# HexCer 38:2;O2

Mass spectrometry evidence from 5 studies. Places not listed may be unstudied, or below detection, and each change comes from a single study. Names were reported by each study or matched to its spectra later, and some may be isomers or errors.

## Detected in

• 22Rv1 cells (Homo sapiens) | 1 study
• frontal cortex (Homo sapiens) | 1 study
• RCC4 cells (Homo sapiens) | 1 study
• hippocampus (Rattus norvegicus) | 1 study
• optic chiasm (Xenopus laevis) | 1 study
• optic tectum (Xenopus laevis) | 1 study

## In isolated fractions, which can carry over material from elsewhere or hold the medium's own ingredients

• frontal cortex, extracellular vesicles (Homo sapiens) | 1 study